Proteins in secreted mucus of the sea slug Elysia crispata (1 to 138 of 276)

Elysia crispata is a tropical sacoglossan sea slug that keeps working chloroplasts taken from the green algae it eats, a habit called kleptoplasty. Like other gastropods it secretes mucus for lubrication, protection and locomotion. Laboratory-reared adults were rinsed, blotted and swirled gently in a small volume of artificial seawater to make them release mucus, which was collected and pooled from several animals. Proteins were separated on a gel, digested with trypsin and identified by LC-MS/MS.

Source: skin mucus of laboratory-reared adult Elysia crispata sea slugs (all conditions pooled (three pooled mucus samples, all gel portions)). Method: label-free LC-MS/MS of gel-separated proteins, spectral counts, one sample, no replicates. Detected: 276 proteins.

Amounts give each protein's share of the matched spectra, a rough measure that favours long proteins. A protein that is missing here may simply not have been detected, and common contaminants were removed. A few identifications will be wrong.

rank	gene	protein name	share (%)
1	RRG08_018815	Tubulin beta chain	6.8
2	RRG08_061756	Actin, cytoplasmic	6.7
3	RRG08_046362	Tubulin alpha chain	3.3
4	RRG08_030427	Fibrinogen C-terminal domain-containing protein	3.1
5	RRG08_050156	Uncharacterized protein	2.6
6	RRG08_017887	Uncharacterized protein	1.9
7	RRG08_049542	Histone H4	1.8
8	RRG08_040714	ATP synthase subunit beta	1.7
9	RRG08_062073	Uncharacterized protein	1.5
10	RRG08_015707	Carboxylesterase type B domain-containing protein	1.4
11	RRG08_020057	ATP synthase subunit alpha	1.3
12	RRG08_024695	Major vault protein	1.2
13	RRG08_028150	TNFR-Cys domain-containing protein	1.2
14	RRG08_061757	Actin, cytoplasmic	1.1
15	RRG08_042267	Lysozyme g	1.1
16	RRG08_018528	Elongation factor 1-alpha	1.1
17	RRG08_056551	VWFD domain-containing protein	1.1
18	RRG08_054360	F-actin cross-linking protein	1
19	RRG08_027226	14-3-3 protein epsilon	1
20	RRG08_033100	Protein disulfide-isomerase	0.95
21	RRG08_012697	Actin-modulator	0.94
22	RRG08_009149	Heat shock protein 70	0.9
23	RRG08_023379	14-3-3 domain-containing protein	0.9
24	RRG08_042633	Uncharacterized protein	0.89
25	RRG08_002380	Uncharacterized protein	0.89
26	RRG08_022476	Tubulin beta chain	0.87
27	RRG08_042618	Histidine kinase/HSP90-like ATPase domain-containing protein	0.82
28	RRG08_049553	Core Histone H2A/H2B/H3 domain-containing protein	0.82
29	RRG08_045548	Fructose-bisphosphate aldolase	0.78
30	RRG08_063523	Sodium/potassium-transporting ATPase subunit alpha	0.77
31	RRG08_019058	Spectrin alpha chain	0.74
32	RRG08_035680	Transketolase	0.73
33	RRG08_041031	Heparanase	0.73
34	RRG08_027375	Enolase	0.73
35	RRG08_050148	IF rod domain-containing protein	0.7
36	RRG08_049683	Glyceraldehyde 3-phosphate dehydrogenase NAD(P) binding domain-containing protein	0.69
37	RRG08_006191	Glutamine synthetase	0.67
38	RRG08_000586	Echinoderm microtubule-associated protein-like 2	0.65
39	RRG08_061758	Actin, cytoplasmic	0.63
40	RRG08_029548	Uncharacterized protein	0.56
41	RRG08_041089	Phosphoglycerate kinase	0.53
42	RRG08_019365	vesicle-fusing ATPase	0.52
43	RRG08_032017	Histidine kinase/HSP90-like ATPase domain-containing protein	0.5
44	RRG08_009228	Ras-related C3 botulinum toxin substrate 1	0.5
45	RRG08_054317	Achaete scute target 1	0.48
46	RRG08_004591	Uncharacterized protein	0.47
47	RRG08_065589	Ras-like GTP-binding protein Rho1	0.47
48	RRG08_008804	Actin-related protein 3	0.47
49	RRG08_001256	Alpha-1,4 glucan phosphorylase	0.44
50	RRG08_033962	Fimbrin	0.44
51	RRG08_015949	Ras-related protein Rab-2A	0.43
52	RRG08_034385	ADP-ribosylation factor	0.43
53	RRG08_058987	Guanine nucleotide-binding protein subunit beta	0.42
54	RRG08_005804	RNA helicase	0.42
55	RRG08_001765	Dynactin subunit 2	0.4
56	RRG08_043413	ADP/ATP translocase	0.4
57	RRG08_049307	Myosin heavy chain	0.4
58	RRG08_012317	Transaldolase	0.4
59	RRG08_027944	Actin, cytoplasmic	0.39
60	RRG08_050347	Actin-related protein 2/3 complex subunit 4	0.39
61	RRG08_046614	RRM domain-containing protein	0.39
62	RRG08_012073	60S acidic ribosomal protein P0	0.39
63	RRG08_003926	Calreticulin	0.38
64	RRG08_018086	NADP-dependent oxidoreductase domain-containing protein	0.38
65	RRG08_036876	Uncharacterized protein	0.37
66	RRG08_061741	Annexin	0.37
67	RRG08_027154	Malate dehydrogenase	0.35
68	RRG08_007724	Band 7 domain-containing protein	0.35
69	RRG08_010046	Alpha-galactosidase	0.34
70	RRG08_026724	methylmalonate-semialdehyde dehydrogenase (CoA acylating)	0.34
71	RRG08_042754	Uncharacterized protein	0.34
72	RRG08_025425	Ubiquitin-like domain-containing protein	0.34
73	RRG08_001416	serine--tRNA ligase	0.33
74	RRG08_012491	Citrate synthase	0.31
75	RRG08_033809	RRM domain-containing protein	0.31
76	RRG08_019546	Beta-hexosaminidase	0.31
77	RRG08_058311	Enoyl reductase (ER) domain-containing protein	0.3
78	RRG08_039129	F-actin-capping protein subunit beta	0.3
79	RRG08_004737	FERM domain-containing protein	0.3
80	RRG08_054684	Tropomyosin	0.3
81	RRG08_017057	Tubulin alpha chain	0.29
82	RRG08_001152	F-actin-capping protein subunit alpha	0.29
83	RRG08_045765	BRO1 domain-containing protein	0.29
84	RRG08_003851	Ras-related protein Rab-7a	0.29
85	RRG08_027082	Glutathione transferase	0.29
86	RRG08_009297	GDP-L-fucose synthase	0.29
87	RRG08_015350	Large ribosomal subunit protein uL11	0.27
88	RRG08_043861	Hyaluronoglucosaminidase	0.27
89	RRG08_062067	Lactate/malate dehydrogenase C-terminal domain-containing protein	0.26
90	RRG08_026015	Dynein light chain	0.26
91	RRG08_040596	HP domain-containing protein	0.26
92	RRG08_002169	Protein disulfide-isomerase	0.26
93	RRG08_041073	Vitellogenin domain-containing protein	0.26
94	RRG08_039607	Glucosamine-6-phosphate isomerase	0.26
95	RRG08_027712	Sulfatase N-terminal domain-containing protein	0.26
96	RRG08_039693	40S ribosomal protein S3	0.25
97	RRG08_054334	UTP--glucose-1-phosphate uridylyltransferase	0.25
98	RRG08_039625	UDP-glucose 6-dehydrogenase	0.25
99	RRG08_031079	Histone H2A	0.23
100	RRG08_038546	RNA helicase	0.23
101	RRG08_013216	Carboxylesterase type B domain-containing protein	0.23
102	RRG08_011004	Tyrosine-protein kinase	0.23
103	RRG08_013977	Uncharacterized protein	0.23
104	RRG08_036270	Ras-related protein Rab-11A	0.23
105	RRG08_019430	Actin-modulator	0.23
106	RRG08_032602	Small ribosomal subunit protein uS15	0.23
107	RRG08_014953	Dimethylargininase	0.23
108	RRG08_044654	PDZ domain-containing protein	0.22
109	RRG08_045481	Coronin	0.22
110	RRG08_027498	Actin-related protein 2/3 complex subunit 3	0.22
111	RRG08_000189	Arp2/3 complex 34 kDa subunit	0.22
112	RRG08_049541	Histone H3	0.22
113	RRG08_009897	Protein lin-7 homolog	0.21
114	RRG08_013707	Peptidyl-prolyl cis-trans isomerase	0.21
115	RRG08_009743	glutamine--fructose-6-phosphate transaminase (isomerizing)	0.21
116	RRG08_018523	14-3-3 domain-containing protein	0.21
117	RRG08_027704	Inorganic pyrophosphatase	0.21
118	RRG08_022144	L-fucose mutarotase	0.21
119	RRG08_025644	ZU5 domain-containing protein	0.21
120	RRG08_022697	small monomeric GTPase	0.21
121	RRG08_002496	Dienelactone hydrolase domain-containing protein	0.21
122	RRG08_048255	Omega-crystallin	0.21
123	RRG08_050436	Thioredoxin domain-containing protein	0.2
124	RRG08_029150	Translocon-associated protein subunit delta	0.2
125	RRG08_031750	Histone H2A	0.2
126	RRG08_011214	Fascin-like domain-containing protein	0.2
127	RRG08_058177	Winged helix-turn-helix domain-containing protein	0.2
128	RRG08_062052	Actin-related protein 2	0.2
129	RRG08_021167	CLIC N-terminal domain-containing protein	0.2
130	RRG08_034180	V-SNARE coiled-coil homology domain-containing protein	0.2
131	RRG08_001205	Calpain-B	0.18
132	RRG08_058861	Guanine nucleotide-binding protein subunit alpha	0.18
133	RRG08_044345	Alpha-N-acetylglucosaminidase	0.18
134	RRG08_040807	Annexin	0.18
135	RRG08_012512	Dyp-type peroxidase C-terminal domain-containing protein	0.18
136	RRG08_001298	Small subunit ribosomal protein 14	0.18
137	RRG08_053432	Small ribosomal subunit protein uS13	0.17
138	RRG08_045478	Clathrin heavy chain	0.17

Tubulin, cytoplasmic actin, histones and mitochondrial ATP synthase subunits lead the list, so the collected mucus evidently carries shed cells or cell debris as well as secreted proteins. Candidates for true secretions include a fibrinogen C-terminal domain protein (a lectin-like fold), a VWFD-domain protein (the domain found in mucins), lysozyme g, which breaks down bacterial cell walls, and heparanase. Values are each protein's percentage share of the total spectral signal, not absolute amounts.